**Mus musculus Phf3 – PHD finger protein 3**

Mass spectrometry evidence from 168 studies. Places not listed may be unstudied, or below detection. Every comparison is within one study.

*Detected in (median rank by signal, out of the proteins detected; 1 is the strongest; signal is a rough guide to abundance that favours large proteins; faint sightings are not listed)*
ML-1 cells — #380 of 7000 (1 study)
Th17 cells — #400 of 6000 (1 study)
MIN6 cells — #580 of 8300 (1 study)
hepatoma cells — #880 of 8600 (1 study)
lymph node T cells — #1000 of 7000 (1 study)
induced regulatory T cells — #860 of 3800 (1 study)
MH22a cells — #1300 of 6300 (1 study)
B cells — #1400 of 6000 (3 studies, 240 to 2300)
LLC cells — #1300 of 5500 (1 study)
peritoneal mast cells — #1300 of 4700 (1 study)
T cells — #1400 of 5100 (2 studies, 1300 to 1500)
Th2 cells — #1700 of 7200 (2 studies, 1400 to 2100)
podocytes — #1800 of 7400 (1 study)
blood progenitor cells — #2000 of 8300 (1 study)
spinal cord stem cell cultures — #1500 of 4900 (1 study)
spleen B cells — #1800 of 5900 (2 studies, 1500 to 2000)
CD4+ T cells — #2000 of 7100 (6 studies, 1000 to 3300)
hepatocytes — #2000 of 7100 (2 studies, 1200 to 2800)
naive CD8+ T cells — #1700 of 4700 (2 studies, 1500 to 1900)
microglia — #2100 of 6300 (3 studies, 1800 to 3200)
preMegE bone marrow progenitors — #1700 of 4200 (1 study)
femur — #2100 of 6200 (1 study)
CGR8 cells — #2100 of 6000 (1 study)
preCFU-E bone marrow progenitors — #1800 of 4400 (1 study)
B16 cells — #2100 of 5600 (1 study)
pluripotent stem cells — #2400 of 7000 (1 study)
forebrain — #2500 of 7600 (1 study)
pelvis — #2300 of 6100 (1 study)
astrocytes — #2300 of 6200 (1 study)
embryonic stem cells — #2000 of 4900 (12 studies, middle half 1800 to 2600)
forearm bone — #2300 of 6400 (1 study)
KP-1 cells — #1800 of 3600 (1 study)
embryonic fibroblasts — #2400 of 6700 (8 studies, middle half 1800 to 3000)
activated B cells — #2800 of 7800 (2 studies, 2400 to 3200)
retinal progenitor cells — #2200 of 4700 (1 study)
CD8+ T cells — #2800 of 6800 (7 studies, 1200 to 3500)
fibroblasts — #3000 of 7900 (1 study)
AML cells — #2500 of 5600 (1 study)
glomeruli — #3400 of 9700 (1 study)
pancreatic cancer cells — #2900 of 7100 (1 study)
spinal cord neural stem cells — #2600 of 5400 (1 study)
RAW264.7 cells — #1900 of 2800 (1 study)
KPK cells — #2200 of 3700 (1 study)
neocortex — #2600 of 5100 (1 study)
kidney medullary cells — #2400 of 4200 (1 study)
liver — #3000 of 6500 (14 studies, middle half 2700 to 3600)
Ba/F3 cells — #2700 of 5300 (2 studies)
bone marrow-derived macrophages — #3000 of 6300 (2 studies, 2200 to 3900)
AML12 cells — #2400 of 3900 (2 studies, 2300 to 2500)
peritoneal exudate cells — #2700 of 4700 (1 study)
kidney — #3200 of 6800 (3 studies, 3100 to 4000)
bone marrow inflammatory monocytes — #3200 of 6700 (1 study)
nucleus pulposus — #2600 of 4300 (1 study)
blood basophils — #2500 of 3700 (1 study)
alveolar type 2 cells — #2500 of 3700 (1 study)
mast cells — #3300 of 6600 (1 study)
IMG microglial cells — #3600 of 7700 (2 studies, 2600 to 4700)
brain endothelial cells — #3300 of 6400 (2 studies, 2300 to 4300)
head — #3200 of 5800 (1 study)
cortical neurons — #3500 of 6900 (3 studies, 1100 to 3800)
heart — #3200 of 5700 (2 studies, 2600 to 3800)
bone marrow — #3700 of 7600 (2 studies, 3500 to 4000)
small intestine — #3100 of 5200 (1 study)
anterior presomitic mesoderm — #3700 of 7500 (1 study)
somites — #3700 of 7500 (1 study)
embryo — #3300 of 5700 (1 study)
cytotoxic T cells — #3600 of 6700 (4 studies, 2700 to 4100)
spermatogonia — #3000 of 4600 (1 study)
retina — #3000 of 4500 (1 study)
BV-2 cells — #3700 of 7100 (2 studies, 2300 to 5200)
gastruloids — #3200 of 5000 (1 study)
calvaria — #3000 of 4600 (1 study)
NSC-34 cells — #3600 of 6300 (1 study)
pancreatic islets — #3800 of 7000 (2 studies, 3500 to 4000)
marginal zone B cells — #3200 of 4900 (1 study)
splenic marginal zone B cells — #3200 of 4900 (1 study)
liver sinusoidal endothelial cells — #3700 of 6500 (1 study)
cultured hippocampal neurons — #3000 of 4400 (1 study)
brown adipose tissue — #3200 of 4700 (1 study)
pancreatic epithelial cells — #3400 of 5400 (1 study)
posterior presomitic mesoderm — #4000 of 7400 (1 study)
lung — #3700 of 6300 (7 studies, 1100 to 5000)
blood myeloid cells — #3700 of 6000 (1 study)
skin fibroblasts — #3600 of 5400 (1 study)
thymus — #4400 of 8000 (1 study)
primary neurons — #4800 of 9200 (1 study)
brain — #4100 of 6900 (5 studies, 2600 to 4400)
C2C12 cells — #4200 of 7200 (1 study)
cancer-associated fibroblasts — #3700 of 5500 (1 study)
cerebral cortex — #4400 of 7500 (2 studies, 4200 to 4500)
spleen — #4500 of 7500 (5 studies, 1800 to 5100)
intestinal epithelial cells — #4400 of 7300 (1 study)
LM3 cells — #4000 of 5800 (1 study)
large intestine — #4500 of 7300 (1 study)
hematopoietic progenitor cells — #4300 of 6600 (1 study)
prefrontal cortex — #4300 of 6400 (1 study)
cortical astrocytes — #4400 of 6500 (1 study)
stomach — #4600 of 7100 (1 study)
kidney glomerulus — #5100 of 8800 (1 study)
N9 microglia — #4400 of 6300 (1 study)
intestine — #4900 of 7800 (2 studies, 4300 to 5400)
cerebellum — #4800 of 6900 (1 study)
thalamus — #5500 of 8800 (1 study)

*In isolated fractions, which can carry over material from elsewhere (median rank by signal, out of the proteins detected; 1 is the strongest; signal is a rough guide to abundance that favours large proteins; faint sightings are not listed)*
forebrain excitatory neurons, nucleus — #310 of 2100 (1 study)
embryonic stem cells, nuclear extract — #460 of 3800 (1 study)
early differentiated embryonic stem cells, chromatin — #630 of 4200 (1 study)
pluripotent stem cells, chromatin — #740 of 5600 (1 study)
embryonic stem cells, chromatin — #610 of 3400 (4 studies, 310 to 1400)
epiblast stem cells, chromatin — #780 of 4000 (1 study)
liver, pericentric heterochromatin — #610 of 2100 (1 study)
brain, pericentric heterochromatin — #770 of 2800 (1 study)
C2C12 cells, nucleus — #1200 of 5800 (1 study)
embryonic stem cells, nucleus — #1100 of 4200 (3 studies, 220 to 1400)
liver, nuclear extract — #1500 of 6500 (1 study)
kidney, nuclear extract — #1800 of 7200 (1 study)
brain microvessels, microvascular fragments — #2600 of 9100 (1 study)

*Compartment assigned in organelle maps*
nucleus, including nuclear pore complex — cortical neurons
nuclear pore complex/nuclear — primary neurons

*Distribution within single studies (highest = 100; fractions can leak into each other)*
microglia 100, BV-2 cells 23, cultured microglia 9

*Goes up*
intestinal epithelial cells isolated from the colon of mice | wild-type Citrobacter rodentium infection vs uninfected | 1.3× (n=2)

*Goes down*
primary B cells from mouse lymph nodes | activated vs naive | 2.3× (n=3)
B cells purified from lymph nodes of adult C57BL/6 mice | anti-CD40 (40 h) vs naive | 2.2× (n=3)
B cells purified from lymph nodes of adult C57BL/6 mice | anti-CD40 + IL-4 (40 h) vs naive | 2× (n=3)
B cells purified from lymph nodes of adult C57BL/6 mice | anti-IgM (40 h) vs naive | 2.4× (n=3)
B cells purified from lymph nodes of adult C57BL/6 mice | anti-IgM + anti-CD40 (40 h) vs naive | 1.9× (n=3); this study has 2 more such comparisons
primary CD4+ T cells from mice transduced with an empty vector | CD3/CD28 activation for 48 h vs non-stimulated, empty vector | 1.6× (n=4)
mouse embryonic fibroblasts and early iPSC colonies during reprogramming with Yamanaka factors | day 3 vs day 0 of reprogramming, wild-type | 2× (n=3)
mouse embryonic fibroblasts and early iPSC colonies during reprogramming with Yamanaka factors | day 3 vs day 0 of reprogramming, CYLD-deficient | 2× (n=3)
mouse embryonic stem cells (E14TG2a) differentiated towards epiblast-like cells | 48 h of epiblast-like cell induction vs untreated | 1.6× (n=4)
mouse embryonic stem cells (E14TG2a) differentiated towards epiblast-like cells | 72 h of epiblast-like cell induction vs untreated | 1.6× (n=4)
epiblast-like cells differentiated for 48 h from mouse J1 embryonic stem cells vs naive mouse J1 embryonic stem cells cultured in 2i/LIF | epiblast-like cells (48 h differentiation) vs naive embryonic stem cells, both wild type | 1.5× (n=3)
mouse embryonic stem cell-derived gastruloids | 96 h vs 0 h | 1.5× (n=3)
kidney of C57BL/6J mice | 4 weeks vs 1 week of age | 1.6× (n=10)

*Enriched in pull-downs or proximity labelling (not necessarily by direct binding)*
streptavidin pull-downs of biotinylated proteins from nuclei of mouse embryonic stem cells | full-length ZFP57-TurboID pull-down vs TurboID alone | 2.1× (n=4)
ChIP pull-downs of crosslinked chromatin from mouse R1E embryonic stem cells | TRF2 ChIP vs IgG ChIP | 6.5× (n=4)
streptavidin pull-downs from mouse embryonic stem cells | mTurbo-RBM7 (10 min biotin) vs untagged cells (10 min biotin) | 25× (n=3)
chromatin immunoprecipitates from formaldehyde-crosslinked liver of C57BL/6N mice | BMAL1 pull-down vs IgG control, ZT7 | quantified only in BMAL1 ZT7 (n=4)
chromatin immunoprecipitates from formaldehyde-crosslinked liver of C57BL/6N mice | CLOCK pull-down vs IgG control, ZT7 | quantified only in CLOCK ZT7 (n=4)

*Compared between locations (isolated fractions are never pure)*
Mus musculus | isolated brain endothelial cells vs full brain tissue | 2.5× higher (n=4)
Mus musculus nuclear extract | lung vs liver, ZT7 | 2.4× lower (n=3)

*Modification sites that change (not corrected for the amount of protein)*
S1063 phosphorylation (B2RQG2): mouse Ba/F3 pro-B cells expressing JAK2 V617F | Ybx1 shRNA knockdown vs non-targeting shRNA | quantified only in Ybx1 knockdown (n=4)
S1112 phosphorylation (B2RQG2): 3T3-L1 adipocytes differentiated in culture from fibroblasts | BCNU and auranofin (2 h) vs untreated, both stimulated with insulin | 1.6× higher (n=4)
S1112 phosphorylation (B2RQG2): 3T3-L1 adipocytes differentiated in culture from fibroblasts | insulin stimulation vs no insulin, both untreated | 1.6× higher (n=4)
S1112 phosphorylation (B2RQG2): mouse Ba/F3 pro-B cells expressing JAK2 V617F | Ybx1 shRNA knockdown vs non-targeting shRNA | 1.6× lower (n=4)
S1112 phosphorylation (B2RQG2): Erk1-knockout, Erk2-null mouse embryonic stem cells expressing analogue-sensitive Erk2 Q103A and inducible cRAF-ErT2 | 4OHT induction of cRAF-ErT2 (2 h) vs non-induced, both with DMSO | 1.4× higher (n=3)
S1112 phosphorylation (B2RQG2): Erk1-knockout, Erk2-null mouse embryonic stem cells expressing analogue-sensitive Erk2 Q103A and inducible cRAF-ErT2 | 1-NM-PP1 vs DMSO pretreatment, both with 4OHT induction | 1.4× lower (n=3)
S1112 phosphorylation (UID13927): mouse IB10 embryonic stem cells | 1 Gy X-rays vs unirradiated, 5 min after irradiation | 2.7× lower (n=6)
S1157 phosphorylation (B2RQG2): quiescent primary lung fibroblasts from mice, grown to confluence in culture | 32 °C vs 37 °C, both in 350 mOsm/l medium | 1.5× higher (n=2)
S125 phosphorylation (B2RQG2): Erk1-knockout, Erk2-null mouse embryonic stem cells expressing analogue-sensitive Erk2 Q103A and inducible cRAF-ErT2 | 4OHT induction of cRAF-ErT2 (2 h) vs non-induced, both with DMSO | 1.6× lower (n=3)
S1529 phosphorylation (B2RQG2): 3T3-L1 adipocytes differentiated in culture from fibroblasts | insulin stimulation vs no insulin, both untreated | 2.2× higher (n=4)
S1529 phosphorylation (B2RQG2): mouse 3T3-L1 adipocytes differentiated in culture | insulin (100 nM, 10 min) vs no insulin, in MPQ-treated cells | quantified only in MPQ insulin (n=4)
S1529 phosphorylation (B2RQG2): mouse embryonic stem cells grown in SILAC medium | etoposide (0.5 µM, 4 h) vs untreated | 1.6× lower (n=2)
S1742 phosphorylation (B2RQG2): cultured hippocampal neurons from mouse embryos (DIV21) | high KCl (56 mM, 5 min) vs low KCl (5.6 mM, 5 min) | 1.6× higher (n=4)
S1742 phosphorylation (B2RQG2): hippocampus of adult male C57BL/6N mice | pilocarpine-induced status epilepticus vs mock treatment, both 4 h after, diazepam given to both | 1.7× higher (n=4)
S1882 phosphorylation (B2RQG2): 3T3-L1 adipocytes differentiated in culture from fibroblasts | insulin stimulation vs no insulin, both untreated | quantified only in control insulin (n=4)
S1882 phosphorylation (B2RQG2): ULK1/ULK2 double knockout mouse embryonic fibroblasts | HBSS starvation (1 h) vs fed DMEM, in ULK1-re-expressing cells | 1.8× lower (n=5)
S1882 phosphorylation (B2RQG2): quiescent primary lung fibroblasts from mice, grown to confluence in culture | 32 °C vs 37 °C, both in 350 mOsm/l medium | 2.8× lower (n=2)
S1909 phosphorylation (B2RQG2): mouse Ba/F3 pro-B cells expressing JAK2 | EPO vs untreated, wild-type JAK2 | 4.4× higher (n=4)
S1909 phosphorylation (B2RQG2): mouse Ba/F3 pro-B cells expressing JAK2 | ruxolitinib and EPO vs EPO alone, wild-type JAK2 | 6.2× lower (n=4)
S1909 phosphorylation (B2RQG2): ULK1/ULK2 double knockout mouse embryonic fibroblasts | HBSS starvation (1 h) vs fed DMEM, in ULK1-re-expressing cells | 1.9× lower (n=5)
S281 phosphorylation (B2RQG2): mouse embryonic stem cells (E14TG2a) differentiated towards epiblast-like cells | 72 h of epiblast-like cell induction vs untreated | 2.2× lower (n=4)
S282 phosphorylation (B2RQG2): mouse embryonic stem cells (E14TG2a) differentiated towards epiblast-like cells | 72 h of epiblast-like cell induction vs untreated | 1.9× lower (n=4)
S282 phosphorylation (B2RQG2): mouse embryonic stem cells grown in SILAC medium | etoposide (0.5 µM, 4 h) vs untreated | 5.4× lower (n=2)
S282 phosphorylation (B2RQG2): quiescent primary lung fibroblasts from mice, grown to confluence in culture | 32 °C vs 37 °C, both in 350 mOsm/l medium | 1.5× lower (n=2)
S377 phosphorylation (B2RQG2): mouse Ba/F3 cells expressing FLT3-ITD with the insertion in the juxtamembrane domain | quizartinib (24 h) vs untreated | 1.6× higher (n=4)
S394 phosphorylation (B2RQG2): Erk1-knockout, Erk2-null mouse embryonic stem cells expressing analogue-sensitive Erk2 Q103A and inducible cRAF-ErT2 | 4OHT induction of cRAF-ErT2 (2 h) vs non-induced, both with DMSO | 1.5× lower (n=3)
S394 phosphorylation (B2RQG2): Erk1-knockout, Erk2-null mouse embryonic stem cells expressing analogue-sensitive Erk2 Q103A and inducible cRAF-ErT2 | 1-NM-PP1 vs DMSO pretreatment, both with 4OHT induction | 1.5× higher (n=3)
S510 phosphorylation (B2RQG2): hippocampus of adult male C57BL/6N mice | pilocarpine-induced status epilepticus vs mock treatment, both 4 h after, diazepam given to both | 3.7× higher (n=4)
S510 phosphorylation (B2RQG2): quiescent primary lung fibroblasts from mice, grown to confluence in culture | 32 °C vs 37 °C, both in 350 mOsm/l medium | 1.7× lower (n=2)
S655 and/or S656 phosphorylation (B2RQG2): quiescent primary lung fibroblasts from mice, grown to confluence in culture | 32 °C vs 37 °C, both in 350 mOsm/l medium | 2.7× lower (n=2)
S656 phosphorylation (B2RQG2): mouse 3T3-L1 adipocytes differentiated in culture | insulin (100 nM, 10 min) vs no insulin, in MPQ-treated cells | quantified only in MPQ insulin (n=4)
S656 phosphorylation (B2RQG2): mouse 3T3-L1 adipocytes differentiated in culture | insulin (100 nM, 10 min) vs no insulin, in antimycin A-treated cells | 5× higher (n=4)
S656 phosphorylation (B2RQG2): mouse 3T3-L1 adipocytes differentiated in culture | chronic insulin vs untreated, both insulin-stimulated | 2.3× lower (n=4)
S656 phosphorylation (B2RQG2): mouse Ba/F3 pro-B cells expressing JAK2 | JAK2 V617F vs wild-type JAK2, both untreated | 2.8× higher (n=4)
S656 phosphorylation (B2RQG2): mouse Ba/F3 pro-B cells expressing JAK2 | ruxolitinib and EPO vs EPO alone, wild-type JAK2 | 3.2× lower (n=4)
S656 phosphorylation (UID84647): mouse IB10 embryonic stem cells | 0.1 Gy X-rays vs unirradiated, 24 h after irradiation | 2.6× higher (n=6)
S658 phosphorylation (B2RQG2): 3T3-L1 adipocytes differentiated in culture from fibroblasts | insulin stimulation vs no insulin, both untreated | 6.2× higher (n=4)
S658 phosphorylation (B2RQG2): mouse 3T3-L1 adipocytes differentiated in culture | insulin (100 nM, 10 min) vs no insulin, in control cells | 11× higher (n=6)
S658 phosphorylation (B2RQG2): mouse 3T3-L1 adipocytes differentiated in culture | insulin (100 nM, 10 min) vs no insulin, in dexamethasone-treated cells | 15× higher (n=4)
S658 phosphorylation (B2RQG2): mouse 3T3-L1 adipocytes differentiated in culture | insulin (100 nM, 10 min) vs no insulin, in TNF-treated cells | 8.9× higher (n=4)
S658 phosphorylation (B2RQG2): mouse 3T3-L1 adipocytes differentiated in culture | insulin (100 nM, 10 min) vs no insulin, in MPQ-treated cells | 17× higher (n=4); this study has 2 more such comparisons
S658 phosphorylation (B2RQG2): mouse Ba/F3 pro-B cells expressing JAK2 | JAK2 V617F vs wild-type JAK2, both untreated | 2.2× higher (n=4)
S658 phosphorylation (B2RQG2): mouse Ba/F3 pro-B cells expressing JAK2 | ruxolitinib and EPO vs EPO alone, wild-type JAK2 | 3.2× lower (n=4)
S658 phosphorylation (B2RQG2): mouse Ba/F3 pro-B cells expressing JAK2 V617F | Ybx1 shRNA knockdown vs non-targeting shRNA | 1.5× higher (n=4)
S660 phosphorylation (B2RQG2): mouse 3T3-L1 adipocytes differentiated in culture | insulin (100 nM, 10 min) vs no insulin, in control cells | 1.8× higher (n=6)
S660 phosphorylation (B2RQG2): mouse 3T3-L1 adipocytes differentiated in culture | insulin (100 nM, 10 min) vs no insulin, in dexamethasone-treated cells | 1.8× higher (n=4)
S660 phosphorylation (B2RQG2): mouse 3T3-L1 adipocytes differentiated in culture | insulin (100 nM, 10 min) vs no insulin, in TNF-treated cells | 2.5× higher (n=4)
S660 phosphorylation (B2RQG2): mouse 3T3-L1 adipocytes differentiated in culture | insulin (100 nM, 10 min) vs no insulin, in MPQ-treated cells | 2.7× higher (n=4)
S660 phosphorylation (B2RQG2): mouse 3T3-L1 adipocytes differentiated in culture | dexamethasone vs untreated, both insulin-stimulated | 1.6× higher (n=4)
S660 phosphorylation (B2RQG2): mouse Ba/F3 pro-B cells expressing JAK2 | JAK2 V617F vs wild-type JAK2, both untreated | 1.8× higher (n=4)
S660 phosphorylation (B2RQG2): mouse Ba/F3 pro-B cells expressing JAK2 | ruxolitinib and EPO vs EPO alone, wild-type JAK2 | 5.3× lower (n=4)
S660 phosphorylation (B2RQG2): ULK1/ULK2 double knockout mouse embryonic fibroblasts | HBSS starvation (1 h) vs fed DMEM, in ULK1-re-expressing cells | 1.6× lower (n=5)
S660 phosphorylation (B2RQG2): mouse embryonic stem cells (E14TG2a) differentiated towards epiblast-like cells | 72 h of epiblast-like cell induction vs untreated | 17× lower (n=4)
S660 phosphorylation (B2RQG2): Erk1-knockout, Erk2-null mouse embryonic stem cells expressing analogue-sensitive Erk2 Q103A and inducible cRAF-ErT2 | 4OHT induction of cRAF-ErT2 (2 h) vs non-induced, both with DMSO | 6.9× higher (n=3)
S660 phosphorylation (B2RQG2): Erk1-knockout, Erk2-null mouse embryonic stem cells expressing analogue-sensitive Erk2 Q103A and inducible cRAF-ErT2 | 1-NM-PP1 vs DMSO pretreatment, both with 4OHT induction | 4.2× lower (n=3)
S660 phosphorylation (B2RQG2): quiescent primary lung fibroblasts from mice, grown to confluence in culture | 32 °C vs 37 °C, both in 350 mOsm/l medium | 2.5× lower (n=2)
S813 phosphorylation (B2RQG2): cultured hippocampal neurons from mouse embryos (DIV21) | high KCl (56 mM, 5 min) vs low KCl (5.6 mM, 5 min) | 2× higher (n=4)
S813 phosphorylation (B2RQG2): hippocampus of adult male C57BL/6N mice | pilocarpine-induced status epilepticus vs mock treatment, both 4 h after, diazepam given to both | 2.5× higher (n=4)
S839 phosphorylation (B2RQG2): mouse 3T3-L1 adipocytes differentiated in culture | insulin (100 nM, 10 min) vs no insulin, in control cells | quantified only in control insulin (n=6)
S839 phosphorylation (B2RQG2): mouse 3T3-L1 adipocytes differentiated in culture | insulin (100 nM, 10 min) vs no insulin, in MPQ-treated cells | quantified only in MPQ insulin (n=4)
S839 phosphorylation (B2RQG2): mouse Ba/F3 pro-B cells expressing JAK2 | ruxolitinib and EPO vs EPO alone, wild-type JAK2 | 6.1× lower (n=4)
S839 phosphorylation (B2RQG2): cultured hippocampal neurons from mouse embryos (DIV21) | high KCl (56 mM, 5 min) vs low KCl (5.6 mM, 5 min) | 1.8× higher (n=4)
T385 phosphorylation (B2RQG2): Erk1-knockout, Erk2-null mouse embryonic stem cells expressing analogue-sensitive Erk2 Q103A and inducible cRAF-ErT2 | 4OHT induction of cRAF-ErT2 (2 h) vs non-induced, both with DMSO | 1.7× lower (n=3)
T385 phosphorylation (B2RQG2): Erk1-knockout, Erk2-null mouse embryonic stem cells expressing analogue-sensitive Erk2 Q103A and inducible cRAF-ErT2 | 1-NM-PP1 vs DMSO pretreatment, both with 4OHT induction | 1.6× higher (n=3)
T674 phosphorylation (B2RQG2): mouse 3T3-L1 adipocytes differentiated in culture | insulin (100 nM, 10 min) vs no insulin, in control cells | 6.7× higher (n=6)